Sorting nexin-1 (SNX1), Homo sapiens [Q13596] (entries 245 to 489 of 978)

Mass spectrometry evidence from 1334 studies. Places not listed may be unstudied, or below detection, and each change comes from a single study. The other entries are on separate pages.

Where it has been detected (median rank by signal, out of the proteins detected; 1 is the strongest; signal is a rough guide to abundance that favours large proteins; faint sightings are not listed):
OCI-Ly1 cells: no. 1400 of 7900 (1 study)
melanoma: no. 1400 of 7300 (3 studies, 1100 to 1700)
UPMD2 cells: no. 920 of 3200 (1 study)
monocyte-derived mature dendritic cells: no. 1000 of 3900 (1 study)
ovary: no. 980 of 3600 (2 studies, 790 to 1200)
AC16 cells (Homo sapiens with Severe acute respiratory syndrome coronavirus 2): no. 1100 of 4400 (1 study)
MCF-7 cells: no. 1100 of 4400 (34 studies, middle half 880 to 1500)
subcutaneous adipose tissue: no. 910 of 3100 (4 studies, 660 to 980)
ERα-CALUX cells: no. 1100 of 4700 (1 study)
mature monocyte-derived dendritic cells (Homo sapiens with human herpesvirus 1): no. 1000 of 3800 (1 study)
1BR3-hTERT cells: no. 1400 of 7400 (1 study)
KG-1 cells: no. 1300 of 6000 (1 study)
motor cortex: no. 910 of 3000 (1 study)
PC-3 cells: no. 1300 of 6400 (9 studies, middle half 960 to 1700)
Ewing sarcoma xenograft tumors (Homo sapiens with Mus musculus): no. 1200 of 5600 (1 study)
SW480 cells: no. 1400 of 6700 (8 studies, middle half 1300 to 1500)
HUVEC: no. 1300 of 6300 (6 studies, 740 to 2300)
breast: no. 1100 of 4200 (4 studies, 880 to 1400)
Panc 10.05 cells: no. 1200 of 5500 (1 study)
pleura: no. 1200 of 5500 (1 study)
NCI-H292 cells: no. 750 of 2000 (1 study)
neutrophils: no. 950 of 3200 (3 studies, 620 to 1200)
H1299 cells: no. 1400 of 7300 (3 studies, 1100 to 1400)
KYSE-270 cells: no. 1500 of 8300 (1 study)
tumor: no. 1300 of 6200 (1 study)
MD55A3 cells: no. 1500 of 7700 (1 study)
Kasumi-1 cells: no. 1100 of 4500 (3 studies, 650 to 1200)
mature monocyte-derived dendritic cells (Homo sapiens with human herpesvirus 2): no. 1000 of 3800 (1 study)
femoral artery: no. 1000 of 3600 (1 study)
CD34+ hematopoietic stem/progenitor cells: no. 1400 of 7000 (1 study)
TT cells: no. 1500 of 8100 (1 study)
OCI-AML3 cells: no. 1100 of 4300 (3 studies, 1000 to 2300)
IMR-90 cells: no. 1500 of 7500 (1 study)
P12-ICHIKAWA cells: no. 980 of 3300 (1 study)
monocytes: no. 930 of 3000 (3 studies, 860 to 1300)
OE19 cells: no. 970 of 3200 (1 study)
CaOV3 cells: no. 1200 of 5000 (1 study)
ME-1 cells: no. 1300 of 5800 (1 study)
SW48 cells: no. 990 of 3400 (1 study)
kidney tubulointerstitium: no. 1400 of 6800 (1 study)
umbilical vein endothelial cells: no. 1300 of 5400 (5 studies, 850 to 1700)
ML-2 cells: no. 1300 of 5800 (1 study)
SK-MEL-28 cells: no. 1400 of 7000 (2 studies, 1400 to 1500)
MOLM-13 cells: no. 1300 of 5800 (3 studies, 880 to 1400)
embryoid bodies: no. 1500 of 7200 (1 study)
MelJuSo cells: no. 1200 of 5000 (2 studies, 930 to 1500)
lung: no. 1000 of 3400 (9 studies, middle half 970 to 1300)
organotypic epidermis: no. 1400 of 6700 (1 study)
Flp-In 293 cells: no. 1500 of 7700 (1 study)
RC-K8 cells: no. 1500 of 7800 (1 study)
monocyte-derived mature dendritic cells (Homo sapiens with Human alphaherpesvirus 2): no. 1100 of 3900 (1 study)
U2OS cells: no. 1200 of 5200 (18 studies, middle half 930 to 1500)
brain: no. 1200 of 4700 (5 studies, 870 to 1900)
premotor cortex: no. 1100 of 3700 (1 study)
Hep3B2.1-7 cells: no. 1400 of 6600 (1 study)
LNCaP cells: no. 1200 of 5000 (8 studies, middle half 1100 to 1500)
B cells: no. 1200 of 4900 (2 studies, 1000 to 1400)
bladder cancer cell lines: no. 1200 of 4900 (1 study)
right atrium: no. 1300 of 5200 (2 studies, 1100 to 1500)
trophoblast stem cells: no. 1300 of 5200 (2 studies, 930 to 1600)
macrophages: no. 1100 of 3600 (2 studies)
SNU-423 cells: no. 1400 of 6600 (1 study)
cardiac endothelial cells: no. 1600 of 8400 (1 study)
mesangial cells: no. 1500 of 6800 (1 study)
HAP1 cells: no. 1500 of 7100 (11 studies, middle half 1200 to 1700)
A375R cells: no. 1300 of 5600 (1 study)
RPTEC/TERT1 cells: no. 1000 of 3300 (2 studies, 900 to 1200)
C1R cells: no. 850 of 2200 (1 study)
myoblasts: no. 920 of 2700 (2 studies, 840 to 1000)
lung microvascular endothelial cells: no. 1200 of 4600 (1 study)
liver endothelial cells: no. 1600 of 8400 (1 study)
K562 cells: no. 1400 of 5900 (23 studies, middle half 1100 to 1700)
telencephalic organoids: no. 1400 of 5900 (1 study)
myoblasts (Homo sapiens with Zika virus): no. 1000 of 3300 (1 study)
cortical organoids: no. 1300 of 4900 (4 studies, 1200 to 2000)
hippocampus: no. 1200 of 4100 (4 studies, 930 to 1600)
HCA2 fibroblasts: no. 800 of 2000 (1 study)
HCC1937 cells: no. 1200 of 4100 (1 study)
22Rv1 cells: no. 1300 of 5100 (8 studies, middle half 970 to 1800)
AML cells: no. 1400 of 6000 (3 studies, 1100 to 2600)
cerebral organoids: no. 1300 of 5400 (9 studies, middle half 1300 to 1500)
SW620 cells: no. 1500 of 6700 (4 studies, 1100 to 2000)
CD4+ T cells: no. 1600 of 7700 (3 studies, 760 to 3200)
HK-2 cells (Homo sapiens with Severe acute respiratory syndrome coronavirus 2): no. 1200 of 4300 (1 study)
HPNE cells: no. 1300 of 4900 (1 study)
aortic endothelial cells: no. 1400 of 6100 (2 studies, 1200 to 1600)
UPMM3 cells: no. 1000 of 3200 (1 study)
SK-MEL-147 cells: no. 1600 of 8000 (1 study)
perirhinal cortex: no. 1300 of 4900 (1 study)
trophectoderm-like cells: no. 1700 of 8600 (1 study)
A549-ACE2 cells (Homo sapiens with Severe acute respiratory syndrome coronavirus 2): no. 1400 of 5700 (3 studies, 1000 to 1600)
lung endothelial cells: no. 1700 of 8500 (1 study)
AML blasts: no. 1400 of 5800 (2 studies, 940 to 1900)
OCI-AML2 cells: no. 1300 of 5200 (2 studies)
white matter: no. 820 of 2000 (6 studies, 540 to 1200)
meibomian gland carcinoma cells: no. 1100 of 3800 (1 study)
HMEC-1 cells: no. 1100 of 3300 (1 study)
HFE145 cells: no. 900 of 2400 (1 study)
NB4 cells: no. 1300 of 4900 (2 studies, 1200 to 1400)
BT40 cells: no. 1300 of 4600 (1 study)
kidney endothelial cells: no. 1700 of 8500 (1 study)
adipocytes: no. 1100 of 3700 (2 studies, 1100 to 1200)
kidney cortex: no. 1300 of 4600 (2 studies, 1000 to 1500)
granulosa cells: no. 1200 of 4000 (4 studies, 1100 to 1600)
SK-N-SH cells (Homo sapiens with Japanese encephalitis virus): no. 1100 of 3200 (1 study)
MFM223 and MDA-MB-231 cells: no. 1600 of 6900 (1 study)
Huh7 cells: no. 1600 of 7000 (12 studies, middle half 1400 to 2700)
RD cells: no. 1600 of 7700 (2 studies, 1100 to 2200)
leukemic stem/progenitor cells: no. 1600 of 7800 (1 study)
placenta: no. 940 of 2500 (1 study)
HEL92.1.7 cells: no. 1400 of 5800 (1 study)
SW480 and SW620 cells: no. 1100 of 3700 (1 study)
cerebral cortex: no. 1400 of 5500 (5 studies, 1100 to 1700)
bronchoalveolar lavage fluid: no. 1100 of 3200 (2 studies, 1000 to 1100)
ileum: no. 1100 of 3500 (1 study)
skull: no. 1200 of 4200 (2 studies, 1100 to 1400)
SH-SY5Y cells: no. 1600 of 7100 (15 studies, middle half 1300 to 1800)
endothelial colony forming cells: no. 1700 of 8300 (1 study)
pancreatic duct-like organoids: no. 1400 of 5200 (2 studies, 1300 to 1400)
U1 cells (Homo sapiens with Human immunodeficiency virus 1): no. 1500 of 6400 (1 study)
epithelium overlying fibroblastic foci: no. 950 of 2500 (1 study)
astrocytes: no. 1200 of 4000 (3 studies, 980 to 1600)
MO3.13 cells: no. 840 of 2000 (3 studies, 370 to 1300)
skeletal muscle fibers: no. 1100 of 3200 (1 study)
cytotrophoblast progenitor cells: no. 1000 of 2900 (1 study)
blood neutrophils: no. 1200 of 3900 (8 studies, middle half 990 to 1300)
skin: no. 1100 of 3400 (9 studies, middle half 910 to 1400)
oral squamous cell carcinoma: no. 1300 of 4600 (1 study)
A549-ACE2 cells (Homo sapiens with Severe acute respiratory syndrome-related coronavirus): no. 1400 of 5700 (1 study)
lung tumor: no. 1300 of 4700 (5 studies, 1100 to 2600)
UM-UC-3 cells: no. 1200 of 4100 (2 studies, 880 to 1600)
T cells: no. 1200 of 4000 (5 studies, 840 to 1600)
92-1 cells: no. 1000 of 2900 (1 study)
LGG275 astrocytoma cells: no. 1400 of 5300 (1 study)
GAMG cells: no. 1600 of 7000 (2 studies, 1100 to 2100)
honeycomb cyst airway: no. 1100 of 3500 (1 study)
Huh1 cells: no. 1500 of 5900 (2 studies, 1300 to 1700)
colorectal tumor: no. 1400 of 5100 (4 studies, 1200 to 2500)
blood outgrowth endothelial cells: no. 1800 of 8300 (1 study)
LN-229 cells: no. 860 of 2000 (2 studies, 660 to 1100)
HepG2 cells: no. 1500 of 5800 (21 studies, middle half 920 to 1700)
neuroepithelial stem cells: no. 1100 of 3200 (1 study)
colorectal cancer organoids: no. 1500 of 6300 (2 studies, 1200 to 1900)
neural stem cells: no. 1800 of 8400 (2 studies, 1000 to 2500)
enteroids: no. 1500 of 6300 (1 study)
THP-1 macrophages: no. 1400 of 4800 (8 studies, middle half 1100 to 1500)
Ramos cells: no. 1300 of 4500 (5 studies, 1200 to 1800)
H226 cells: no. 1100 of 3100 (1 study)
iPSC-derived myoblasts: no. 1500 of 5700 (1 study)
A673 cells: no. 1500 of 5900 (2 studies, 1000 to 2000)
bone marrow leukemic blasts: no. 910 of 2200 (1 study)
iPSC-derived neurons: no. 1600 of 6600 (5 studies, 1500 to 2400)
A549-ACE2 cells: no. 1500 of 5700 (3 studies, 1100 to 1700)
UMRC-2 cells: no. 960 of 2400 (1 study)
Huh7 cells (Homo sapiens with MERS coronavirus): no. 1600 of 6900 (1 study)
brainstem: no. 1200 of 4000 (1 study)
choroid plexus organoids: no. 1600 of 6300 (1 study)
brain endothelial cells: no. 1800 of 8500 (1 study)
HUVEC-CS cells: no. 1500 of 5900 (1 study)
SiHa cells: no. 750 of 1400 (1 study)
BT-549 cells: no. 1500 of 5900 (4 studies, 490 to 2200)
N/TERT keratinocytes: no. 1400 of 4700 (1 study)
coronary artery smooth muscle cells: no. 1200 of 3600 (2 studies, 1000 to 1400)
PLB-985 cells: no. 1500 of 5900 (1 study)
NCI-H838 cells: no. 1100 of 3100 (1 study)
lentoid bodies: no. 1900 of 8700 (1 study)
endothelial cells: no. 1300 of 4300 (1 study)
brown adipocytes: no. 1100 of 3100 (1 study)
RKO cells: no. 1400 of 5200 (9 studies, middle half 1300 to 1600)
monocyte-derived dendritic cells: no. 920 of 2100 (1 study)
WaGa cells (Homo sapiens with Merkel cell polyomavirus): no. 1300 of 4200 (1 study)
intestinal epithelial cell monolayers: no. 1500 of 5500 (1 study)
ovarian carcinoma: no. 1300 of 4400 (1 study)
MM.1S cells: no. 1500 of 5600 (8 studies, middle half 1300 to 1700)
MNT-1 cells: no. 1500 of 5800 (2 studies, 1000 to 2000)
neural stem cell spheroids: no. 1000 of 2600 (1 study)
SK-N-SH cells (Homo sapiens with West Nile virus): no. 1100 of 3200 (1 study)
stem cell-derived cerebral organoids: no. 1500 of 5600 (1 study)
anus: no. 1000 of 2600 (1 study)
urinary bladder: no. 1400 of 4600 (1 study)
memory T cells: no. 1500 of 5500 (1 study)
DAOY cells: no. 1600 of 5900 (2 studies, 1100 to 2000)
SNU-475 cells: no. 640 of 1000 (1 study)
bone marrow mesenchymal progenitor cells: no. 1200 of 3500 (1 study)
AGS cells: no. 1500 of 5300 (3 studies, 1300 to 1600)
MCF7-TR cells: no. 720 of 1300 (1 study)
coronary artery endothelial cells: no. 1300 of 3900 (4 studies, 650 to 1900)
infrarenal aorta: no. 980 of 2300 (1 study)
MCF10A cells: no. 1400 of 4500 (10 studies, middle half 1000 to 1400)
SIG-M5 cells: no. 1600 of 5800 (1 study)
high-grade glioma: no. 1200 of 3500 (2 studies)
HCT116 cells: no. 1500 of 5300 (33 studies, middle half 1300 to 1800)
PL45 cells: no. 1000 of 2500 (1 study)
DU145 cells: no. 1600 of 6200 (2 studies, 1200 to 2000)
HFF-1 cells (Homo sapiens with Monkeypox virus): no. 1100 of 3000 (1 study)
pancreatic cancer cell lines: no. 1200 of 3500 (1 study)
SW1463 cells: no. 1900 of 8600 (1 study)
liver microtissues: no. 740 of 1300 (1 study)
tumor pericytes: no. 1500 of 5600 (1 study)
AC16 cells: no. 1600 of 6500 (2 studies, 1600 to 1700)
ABC-1 cells: no. 1200 of 3300 (1 study)
SK-N-SH cells: no. 1200 of 3300 (1 study)
kidney: no. 1100 of 3100 (8 studies, middle half 930 to 1200)
osteosarcoma cells: no. 1700 of 7100 (1 study)
BLM cells: no. 1800 of 7700 (1 study)
KGN cells: no. 1300 of 4100 (3 studies, 1100 to 1400)
Ewing sarcoma cells: no. 1800 of 7300 (1 study)
Panc-1 cells: no. 1600 of 5600 (8 studies, middle half 1300 to 2000)
heart left ventricle: no. 1400 of 4300 (4 studies, 800 to 1900)
visceral adipose tissue: no. 1000 of 2300 (3 studies, 770 to 1100)
HPAC cells: no. 1000 of 2400 (3 studies, 880 to 1400)
brainstem organoids: no. 1200 of 3000 (1 study)
COR-L24 cells: no. 1900 of 8500 (1 study)
KMS-34 cells: no. 1400 of 4700 (1 study)
SK-N-BE(2)-C cells: no. 1400 of 4700 (1 study)
KM12 cells: no. 1600 of 5500 (2 studies, 1100 to 2000)
Calu-3 cells (Homo sapiens with Severe acute respiratory syndrome coronavirus 2): no. 1800 of 7400 (4 studies, 1300 to 2400)
left atrium: no. 1500 of 5300 (1 study)
hepatic progenitor cells: no. 1200 of 3400 (1 study)
bronchial epithelial cells (Homo sapiens with Severe acute respiratory syndrome coronavirus 2): no. 1600 of 5400 (1 study)
melanoma tumor: no. 1100 of 2700 (1 study)
entorhinal cortex: no. 1500 of 4800 (1 study)
mobilized peripheral blood CD34+ cells: no. 1900 of 8300 (1 study)
colon: no. 1400 of 4400 (7 studies, 160 to 1700)
LS174T cells: no. 1500 of 4700 (2 studies, 1300 to 1600)
sonicate fluid: no. 1100 of 2700 (1 study)
keratinocytes: no. 1400 of 4100 (6 studies, 850 to 1800)
293T cells (Homo sapiens with Severe acute respiratory syndrome coronavirus 2): no. 1900 of 7600 (1 study)
SiHa cells (Homo sapiens with Human papillomavirus type 16): no. 1300 of 3900 (1 study)
iPSC-derived dopaminergic neurons: no. 2000 of 8800 (1 study)
MDA-MB-231 cells: no. 1500 of 4700 (35 studies, middle half 1200 to 1700)
MKN45 cells: no. 1100 of 2400 (1 study)
H441 cells: no. 1900 of 7600 (3 studies, 1500 to 1900)
chronic lymphocytic leukemia cells: no. 1300 of 3800 (3 studies, 1100 to 1700)
BE(2)-C cells: no. 1600 of 5400 (2 studies, 1500 to 1700)
substantia nigra: no. 1500 of 5000 (2 studies, 1200 to 1900)
tonsil: no. 1300 of 3600 (2 studies, 1100 to 1500)
iPS cells: no. 1800 of 7100 (2 studies, 1400 to 2300)
circulating osteoprogenitor cells: no. 1200 of 2900 (1 study)
esophagus: no. 1300 of 3400 (5 studies, 290 to 1800)
MKL-1 cells (Homo sapiens with Merkel cell polyomavirus): no. 1400 of 3900 (1 study)
T24 cells: no. 1200 of 3000 (3 studies, 1000 to 1700)
peripheral blood AML blasts: no. 1600 of 5500 (1 study)
A-498 cells: no. 1600 of 5300 (2 studies, 1500 to 1700)
alveoli: no. 820 of 1400 (1 study)